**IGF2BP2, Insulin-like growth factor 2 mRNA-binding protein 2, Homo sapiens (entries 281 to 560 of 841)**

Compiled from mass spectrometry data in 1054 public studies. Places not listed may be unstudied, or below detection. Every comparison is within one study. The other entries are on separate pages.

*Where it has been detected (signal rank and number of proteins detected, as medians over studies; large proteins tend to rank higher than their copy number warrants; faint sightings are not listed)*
- HBEC3-KT cells; #1100 of 4600 (1 study)
- T-REx-293 cells; #1300 of 7100 (2 studies, 1300 to 1400)
- RD cells; #1400 of 7700 (2 studies, 1300 to 1500)
- cortical neurons; #740 of 2200 (1 study)
- H1299 cells; #1400 of 7300 (3 studies, 330 to 1500)
- NLF cells; #950 of 3600 (1 study)
- AML cells; #1200 of 5800 (4 studies, 800 to 1900)
- NIH:OVCAR-3 cells; #1100 of 4900 (1 study)
- C3A cells; #940 of 3400 (1 study)
- NB4 cells; #1200 of 6000 (1 study)
- UPMM2 cells; #880 of 3000 (1 study)
- HGEK-16 gingival keratinocytes (Homo sapiens with Aggregatibacter actinomycetemcomitans); #930 of 3300 (1 study)
- ChiPS4 cells; #1000 of 3900 (1 study)
- mobilized peripheral blood CD34+ cells; #1500 of 8300 (1 study)
- ACHN cells; #940 of 3400 (1 study)
- KMS-34 cells; #1100 of 4700 (1 study)
- BJ fibroblasts; #810 of 2500 (1 study)
- olfactory neuroepithelial cells; #880 of 2900 (1 study)
- coronary artery endothelial cells; #1000 of 3900 (4 studies, 790 to 1200)
- luminal progenitor cells; #1200 of 5800 (1 study)
- HEL92.1.7 cells; #1200 of 5800 (1 study)
- SW620 cells; #1300 of 6700 (4 studies, 1100 to 2200)
- SNU-C5 cells; #1500 of 8000 (1 study)
- RPTEC/TERT1 cells; #950 of 3300 (2 studies, 760 to 1100)
- SCC-25 cells; #940 of 3300 (1 study)
- OE33 cells; #1100 of 4600 (2 studies, 1100 to 1200)
- ovarian carcinoma; #1100 of 4400 (1 study)
- BPH1 cells; #660 of 1600 (1 study)
- D283 Med cells; #1600 of 9600 (1 study)
- cytotrophoblast progenitor cells; #900 of 2900 (1 study)
- gastric cancer cell lines; #1400 of 7500 (1 study)
- aortic smooth muscle cells; #1200 of 5300 (1 study)
- thyroid; #720 of 1900 (1 study)
- EA.hy926 cells; #1500 of 7900 (2 studies, 1300 to 1600)
- tumor pericytes; #1200 of 5600 (1 study)
- intestine; #850 of 2600 (1 study)
- dermal fibroblasts; #1200 of 5300 (10 studies, middle half 890 to 1500)
- MelJuSo cells; #1200 of 5000 (2 studies, 830 to 1600)
- liver sinusoidal endothelial cells; #1400 of 6800 (1 study)
- iPSC-derived midbrain dopaminergic neurons; #1400 of 6800 (2 studies, 870 to 1900)
- HGEK-16 gingival keratinocytes (Homo sapiens with Aggregatibacter aphrophilus with Aggregatibacter actinomycetemcomitans); #990 of 3300 (1 study)
- pluripotent stem cells; #1300 of 5600 (1 study)
- liver metastasis; #1400 of 7000 (1 study)
- Mast97 cells; #1600 of 8700 (1 study)
- epidermis of skin equivalent; #1100 of 3700 (1 study)
- U-87 MG cells; #1500 of 7400 (3 studies, 1000 to 1700)
- MCF10A cells; #1300 of 5600 (9 studies, middle half 1100 to 1400)
- ReN-derived astrocytes; #840 of 2300 (1 study)
- retinal pigment epithelium; #1500 of 7100 (1 study)
- HFF-1 cells; #1200 of 4700 (4 studies, 670 to 1600)
- LNCaP-abl cells; #760 of 1900 (1 study)
- NCI-H1568 cells; #1500 of 7200 (1 study)
- NCI-H1650 cells; #1000 of 3300 (1 study)
- HAP1 cells; #1500 of 7000 (12 studies, middle half 1300 to 1800)
- HEK293 cells; #1400 of 5900 (47 studies, middle half 1200 to 1600)
- colorectal cancer organoids; #1400 of 6300 (2 studies, 1100 to 1700)
- PL45 cells; #890 of 2500 (1 study)
- BLM cells; #1600 of 7700 (1 study)
- dental pulp stem cells; #1200 of 4400 (1 study)
- ABC-1 cells; #1000 of 3300 (1 study)
- 143B cells; #1200 of 4500 (1 study)
- H1792 cells; #970 of 2900 (1 study)
- WI-38 cells; #910 of 2500 (1 study)
- meibomian gland carcinoma cells; #1100 of 3800 (1 study)
- ARPE-19 cells; #1500 of 6600 (2 studies, 940 to 2000)
- cultured cancer cells; #1700 of 8300 (1 study)
- RS4;11 cells; #1400 of 5800 (1 study)
- Caki-1 cells; #860 of 2200 (3 studies, 700 to 1100)
- HSC-6 cells; #1000 of 3200 (1 study)
- stem cell-derived cardiomyocyte aggregates; #1200 of 4000 (1 study)
- HCC38 cells; #570 of 960 (1 study)
- bone marrow; #1200 of 3800 (2 studies, 860 to 1500)
- Caki-2 cells; #1100 of 3300 (1 study)
- CFPAC-1 cells; #870 of 2200 (2 studies, 720 to 1000)
- skeletal muscle myotubes; #1100 of 3400 (2 studies)
- gingival fibroblasts (Homo sapiens with Human alphaherpesvirus 1); #1400 of 5200 (1 study)
- C-33 A cells; #700 of 1400 (1 study)
- adipocytes; #1000 of 3000 (1 study)
- endometrial stromal cells; #670 of 1300 (1 study)
- brown adipocytes; #1000 of 3100 (1 study)
- HMy2.C1R cells; #1700 of 7700 (1 study)
- H1688 cells; #890 of 2200 (1 study)
- HGEK-16 gingival keratinocytes; #1100 of 3100 (1 study)
- urothelial tumor cells; #1200 of 3700 (1 study)
- oral squamous cell carcinoma; #1300 of 4600 (1 study)
- KURAMOCHI cells; #1400 of 5100 (1 study)
- pancreatic cancer cells; #1500 of 6300 (3 studies, 840 to 2600)
- SK-N-SH cells (Homo sapiens with West Nile virus); #1100 of 3200 (1 study)
- ES-2 cells; #1300 of 4800 (1 study)
- BEAS-2B cells; #1400 of 5100 (2 studies, 1000 to 1700)
- internal thoracic artery endothelial cells; #1100 of 3000 (1 study)
- jejunal enteroids; #1600 of 6700 (1 study)
- neuroepithelial stem cells; #1100 of 3200 (1 study)
- ECRF24 cells; #1100 of 3300 (1 study)
- colorectal adenoma; #1400 of 5200 (2 studies, 1100 to 1700)
- bladder cancer cell lines; #1400 of 4900 (1 study)
- low-grade serous ovarian cancer cells; #1100 of 3400 (1 study)
- teratoma; #1200 of 3400 (1 study)
- imBMEP-A cells; #1200 of 3500 (1 study)
- bone marrow mesenchymal progenitor cells; #1200 of 3500 (1 study)
- myoblasts; #1000 of 2700 (2 studies, 870 to 1200)
- OMM2.5 cells; #1200 of 3400 (1 study)
- RH36 cells; #1300 of 4300 (1 study)
- SaOS-2 cells; #1500 of 5400 (2 studies, 650 to 2300)
- MO3.13 cells; #860 of 1800 (4 studies, 99 to 1200)
- HGEK-16 gingival keratinocytes (Homo sapiens with Aggregatibacter aphrophilus); #1200 of 3300 (1 study)
- skin organoid epidermis; #1700 of 7100 (1 study)
- OCI-AML5 cells; #1600 of 5900 (1 study)
- HEK293T cells; #1500 of 5400 (43 studies, middle half 1100 to 2000)
- K562 cells; #1600 of 5900 (24 studies, middle half 1100 to 2000)
- A673 cells; #1600 of 5900 (2 studies, 1500 to 1600)
- pleura; #1500 of 5500 (1 study)
- AsPC-1 cells; #1300 of 4000 (3 studies, 1100 to 1500)
- microglia; #1800 of 7200 (1 study)
- HPNE cells; #1500 of 4900 (1 study)
- H4 cells; #1500 of 5100 (1 study)
- nasal epithelium ALI culture; #1400 of 4300 (1 study)
- naive pluripotent stem cells; #1400 of 4300 (1 study)
- hTERT RPE-1 cells; #1800 of 7100 (3 studies, 930 to 1900)
- BT-20 cells; #1900 of 8100 (1 study)
- SQ20B cells; #1200 of 3200 (1 study)
- MDA-MB-231 cells; #1400 of 4500 (35 studies, middle half 1000 to 1900)
- DLD-1 cells; #1300 of 3800 (9 studies, middle half 1100 to 1500)
- NUGC cells; #1000 of 2200 (1 study)
- DU145 cells; #1700 of 6200 (2 studies, 1400 to 1900)
- SK-N-SH cells (Homo sapiens with Japanese encephalitis virus); #1200 of 3200 (1 study)
- NCI-H1975 cells; #1600 of 5500 (2 studies, 1400 to 1700)
- honeycomb cyst airway; #1300 of 3500 (1 study)
- SUIT-2.028 cells; #900 of 1700 (1 study)
- 3D bone model; #1200 of 3300 (1 study)
- pancreatic cancer cell lines; #1300 of 3500 (1 study)
- colon organoids; #1300 of 3300 (3 studies, 700 to 2200)
- colon goblet cells; #1800 of 6800 (1 study)
- nasal epithelium ALI culture (Homo sapiens with Severe acute respiratory syndrome coronavirus 2); #1400 of 4300 (1 study)
- SK-HEP-1 cells; #1300 of 3600 (1 study)
- cardiac microtissue; #1300 of 3300 (1 study)
- HFF cells infected with parasites (Toxoplasma gondii with Homo sapiens); #1400 of 4000 (1 study)
- glioblastoma cells; #1800 of 6400 (5 studies, 940 to 2400)
- amniotic fluid cells; #1200 of 2700 (1 study)
- MKN cells; #1000 of 2200 (1 study)
- SK-N-SH cells; #1300 of 3300 (1 study)
- adipose-derived stem cells; #1200 of 3100 (1 study)
- urothelial tumoroids; #1400 of 3800 (1 study)
- coronary artery smooth muscle cells; #1400 of 3600 (2 studies, 1300 to 1400)
- cultured adipocytes; #1700 of 6000 (1 study)
- myoblasts (Homo sapiens with Zika virus); #1300 of 3300 (1 study)
- HFE cells; #920 of 1700 (1 study)
- HCCLM3 cells; #1700 of 5800 (1 study)
- intrahepatic cholangiocarcinoma cell lines; #1200 of 2700 (1 study)
- AGS cells; #1600 of 5300 (3 studies, 1500 to 1800)
- bone marrow stromal stem cells; #1400 of 3700 (1 study)
- organotypic epidermis; #1900 of 6700 (1 study)
- placenta; #1200 of 2500 (1 study)
- HEL cells; #1700 of 5500 (1 study)
- BT12 cells; #1100 of 2400 (1 study)
- Ishikawa cells; #1700 of 5400 (2 studies, 1500 to 1800)
- OV231 cells; #2000 of 7200 (1 study)
- PEO1 cells; #1800 of 6300 (1 study)
- HFF-1 cells (Homo sapiens with Monkeypox virus); #1300 of 3000 (1 study)
- germinal vesicle oocytes; #1800 of 6000 (1 study)
- lung tumor; #1900 of 6600 (3 studies, 1800 to 2700)
- JSQ-3 cells; #1300 of 3300 (1 study)
- MUTZ-3 cells; #1500 of 4200 (1 study)
- HCT-15 cells; #1800 of 5900 (2 studies, 1200 to 2400)
- oral squamous cell carcinoma tissue; #960 of 1700 (1 study)
- podocytes; #1200 of 2700 (2 studies, 790 to 1600)
- GSC456 glioblastoma stem cells; #2000 of 7000 (1 study)
- LUHMES cells; #1600 of 4700 (2 studies, 1200 to 2100)
- HaCaT cells (Homo sapiens with Human alphaherpesvirus 1); #1800 of 5800 (1 study)
- breast; #1800 of 5900 (1 study)
- rectal cancer; #1500 of 4000 (1 study)
- cultured breast cell line; #2000 of 6900 (1 study)
- 1BR3-hTERT cells; #2100 of 7400 (1 study)
- hepatic stellate cells; #1900 of 6400 (1 study)
- CuFi-5 cells; #1500 of 3700 (1 study)
- HepaRG cells; #1200 of 2300 (2 studies)
- HPAC cells; #1600 of 4300 (2 studies, 1300 to 1800)
- SUM159PT cells; #1800 of 5600 (5 studies, 1300 to 2500)
- OVSAHO cells; #1700 of 5000 (1 study)
- SUIT-2 cells; #1200 of 2300 (2 studies, 1100 to 1300)
- LS174T cells; #1700 of 4700 (2 studies, 1300 to 2100)
- blastocyst; #1900 of 5800 (1 study)
- RT-112 cells; #1200 of 2600 (2 studies, 1100 to 1400)
- granulosa cells; #1700 of 4600 (3 studies, 1100 to 2400)
- OMM2.3 cells; #1400 of 3300 (1 study)
- MDA-MB-468 cells; #2000 of 6700 (3 studies, 2000 to 2300)
- NCH82 cells; #1300 of 2600 (1 study)
- Expi293F cells; #1500 of 3400 (1 study)
- lymph node; #1100 of 2000 (1 study)
- alveolar type 2 epithelial cells; #1300 of 2600 (1 study)
- MM.1S cells; #1900 of 5900 (7 studies, 580 to 2900)
- NCI-H292 cells; #1900 of 6000 (1 study)
- cardiac fibroblasts; #1400 of 3200 (2 studies, 1200 to 1700)
- LM2 cells; #2200 of 7400 (1 study)
- 92-1 cells; #1400 of 2900 (1 study)
- SCC61 cells; #1500 of 3300 (1 study)
- HSMM-C3 cells; #1600 of 4100 (1 study)
- MDA-MB-435 cells; #1200 of 2000 (1 study)
- EBC-1 cells; #1800 of 5000 (2 studies, 1600 to 2000)
- NCI-H2030 cells; #1900 of 5600 (2 studies, 1500 to 2400)
- KGN cells; #1700 of 4100 (3 studies, 1400 to 2200)
- melanoma; #2200 of 7300 (3 studies, 1900 to 2800)
- NCI-H838 cells; #1500 of 3100 (1 study)
- Huh-7 Lunet cells; #1400 of 2700 (1 study)
- blood platelets; #1600 of 3700 (2 studies, 1200 to 2000)
- THP-1 cells (Homo sapiens with Mycobacterium marinum); #1500 of 3100 (1 study)
- glioblastoma stem cells; #1400 of 2900 (2 studies, 1400 to 1500)
- peripheral blood mononuclear cells; #2100 of 6300 (3 studies, 1700 to 2900)
- heart left ventricle; #2200 of 6800 (2 studies, 1900 to 2500)
- transplanted colon organoids; #1800 of 4700 (1 study)
- ovarian tumor; #2300 of 7300 (3 studies, 850 to 3100)
- lung; #2300 of 7300 (4 studies, 1800 to 3100)
- myotubes; #1400 of 2500 (3 studies, 1200 to 2000)
- pancreatic tumor epithelium; #1500 of 3200 (1 study)
- 786-O cells; #1200 of 1900 (2 studies, 880 to 1500)
- diffuse intrinsic pontine glioma cells; #1400 of 2600 (1 study)
- A549 cells (Homo sapiens with Influenza A virus); #2500 of 8600 (3 studies, 2400 to 4400)
- epidermis; #1200 of 1900 (1 study)
- U1 cells (Homo sapiens with Human immunodeficiency virus 1); #2200 of 6400 (1 study)
- articular chondrocytes; #2300 of 7200 (1 study)
- colorectal tumor; #2000 of 5100 (4 studies, 1900 to 2800)
- colon; #1800 of 4400 (5 studies, 1300 to 3200)
- Huh1 cells; #2100 of 5900 (2 studies, 1900 to 2300)
- acute myeloid leukemia cells; #1800 of 4300 (1 study)
- hepatic progenitor cells; #1600 of 3400 (1 study)
- breast cell lines; #1300 of 2300 (1 study)
- U-937 cells; #2200 of 6100 (4 studies, 1900 to 3000)
- patient-derived glioblastoma cells; #1800 of 4100 (1 study)
- COR-L24 cells; #2600 of 8500 (1 study)
- metastatic pancreatic ductal adenocarcinoma tumor; #2400 of 7000 (1 study)
- melanoma tumor; #1500 of 2700 (1 study)
- trophoblast stem cells; #2100 of 5200 (2 studies, 1700 to 2400)
- heart; #1700 of 3600 (2 studies, 660 to 2800)
- platelets; #1700 of 3500 (4 studies, 1100 to 2500)
- UMRC-2 cells; #1400 of 2400 (1 study)
- Capan-2 cells; #1400 of 2400 (3 studies, 1300 to 1600)
- hematopoietic stem cells; #1700 of 3500 (1 study)
- Ewing sarcoma cells; #2500 of 7300 (1 study)
- LN-18 cells; #1400 of 2300 (1 study)
- CD34+ bone marrow cells; #1900 of 4100 (1 study)
- BeWo b30 cells; #1900 of 4000 (1 study)
- BxPC-3 cells; #1700 of 3300 (3 studies, 1500 to 1700)
- K029A cells; #2400 of 6600 (1 study)
- craniopharyngioma; #1800 of 3600 (1 study)
- SU-DIPGXIII cells; #1500 of 2600 (1 study)
- RPE1 cells; #2000 of 4600 (3 studies, 1200 to 2200)
- mammary epithelial and breast cancer cell lines; #2000 of 4300 (1 study)
- PANC-1 and stellate cell co-culture; #1400 of 2200 (1 study)
- intracellular in epithelial cells (Pseudomonas aeruginosa with Homo sapiens); #2000 of 4200 (1 study)
- tumor; #2400 of 6200 (1 study)
- HFE145 cells; #1500 of 2400 (1 study)
- HCC1937 cells; #2000 of 4100 (1 study)
- hTERT-BJ-5ta fibroblasts; #1500 of 2300 (1 study)
- SGBS preadipocytes; #1600 of 2600 (1 study)
- A549-ACE2 cells (Homo sapiens with Severe acute respiratory syndrome coronavirus 2); #2300 of 5400 (2 studies, 2200 to 2400)
- Ewing sarcoma xenograft tumors (Homo sapiens with Mus musculus); #2300 of 5600 (1 study)
- NUGC-4 cells; #1500 of 2300 (1 study)
- A-498 cells; #2700 of 7400 (1 study)
- A549 cells (Homo sapiens with Severe acute respiratory syndrome coronavirus 2); #2400 of 6000 (2 studies, 1800 to 3100)
- MFM223 and MDA-MB-231 cells; #2600 of 6900 (1 study)
- kidney tubules; #2200 of 5000 (1 study)
- skin; #2200 of 4700 (1 study)
- Huh7 xenograft tumor (Homo sapiens with Mus musculus); #2100 of 4400 (1 study)
- vertebra; #2400 of 5700 (1 study)
- HEK293T cells (Homo sapiens with Severe acute respiratory syndrome coronavirus 2); #2300 of 5200 (1 study)
- OPM-2 cells; #2900 of 8100 (1 study)
- OV81.2 cells; #2800 of 7200 (1 study)
- monocytes (Homo sapiens with Zika virus); #1700 of 2800 (1 study)
- esophagus; #2500 of 5900 (2 studies, 2000 to 3100)
- synovial membrane; #2700 of 7000 (1 study)
- A549 cells (Homo sapiens with Human adenovirus C serotype 5); #2500 of 5600 (1 study)
- pancreas; #2600 of 6300 (2 studies, 2400 to 2800)
- Flp-In T-REx 293 cells; #3000 of 8300 (1 study)
- MKN45 cells; #1700 of 2400 (1 study)
- BT-474 cells; #2400 of 5200 (2 studies, 2100 to 2700)
- A549-ACE2 cells (Homo sapiens with Severe acute respiratory syndrome-related coronavirus); #2500 of 5700 (1 study)
- A549-ACE2 cells; #2500 of 5400 (2 studies, 2300 to 2600)
- JJN-3 cells; #3100 of 8400 (1 study)
- SK-N-BE(2) cells; #3000 of 7600 (1 study)
- hepatocyte-like cells; #2000 of 3300 (1 study)